Tadalafil analogue compound 19 versus vehicle in P. falciparum-infected red blood cells

Magnet-enriched Plasmodium falciparum 3D7 trophozoites in human red blood cells were given tadalafil analogue compound 19 at ten times its IC50, or DMSO, for 2.5 hours, after which metabolites were extracted. During the blood stage the parasite digests host hemoglobin in its food vacuole, releasing short peptides and amino acids. How antiplasmodial tadalafil analogues act is not established.

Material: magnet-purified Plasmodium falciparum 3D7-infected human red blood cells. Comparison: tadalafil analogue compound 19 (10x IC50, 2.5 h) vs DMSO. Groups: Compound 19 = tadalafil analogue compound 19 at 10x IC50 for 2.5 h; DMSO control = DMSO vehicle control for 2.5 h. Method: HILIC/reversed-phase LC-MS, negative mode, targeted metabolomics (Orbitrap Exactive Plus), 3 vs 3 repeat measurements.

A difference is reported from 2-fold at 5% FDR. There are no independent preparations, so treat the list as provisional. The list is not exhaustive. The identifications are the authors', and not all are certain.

Of 137 compounds tested, 6 were higher and 20 lower in “Compound 19” than in “DMSO control”.

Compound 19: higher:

| compound | factor |
| --- | --- |
| Hexose | 5.8-fold |
| dTMP | 5.3-fold |
| XMP | 4.9-fold |
| 4-Phosphopantetheine | 3.2-fold |
| dTTP | 2.6-fold |
| NADH | 2.2-fold |

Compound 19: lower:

| compound | factor |
| --- | --- |
| Pro-Val-Asn-Phe | 360-fold |
| Pro-Glu-Glu-Lys | 16-fold |
| Acetyllysine | 16-fold |
| N-Acetylornithine | 15-fold |
| Pro-Asp | 14-fold |
| Pro-Glu | 12-fold |
| Pro-Glu-Glu | 7.7-fold |
| GMP | 4.8-fold |
| GDP | 4.2-fold |
| Pipecolic acid | 3.8-fold |
| Lysine | 3.4-fold |
| Guanine | 3.2-fold |
| dGDP or ADP | 3-fold |
| UDP | 2.7-fold |
| Dihydroorotic acid | 2.7-fold |
| N-Carbamoylaspartic acid | 2.7-fold |
| Alanine or Sarcosine | 2.6-fold |
| Octulose bisphosphate | 2.2-fold |
| Succinyl-CoA or Methylmalonyl-CoA | 2.1-fold |
| dGMP or AMP | 2.1-fold |

The largest decreases are in hemoglobin-derived peptides such as Pro-Val-Asn-Phe, Pro-Glu-Glu-Lys and Pro-Asp, together with acetyllysine and N-acetylornithine; lysine and pipecolic acid are also lower. This suggests hemoglobin digestion is curtailed. Because Pro-Val-Asn-Phe drops close to the detection limit, its several-hundred-fold figure is imprecise. Nucleotide pools also shift, with dTMP, dTTP and XMP higher and guanine nucleotides lower. Replicates are technical repeats plated from one purified culture per condition.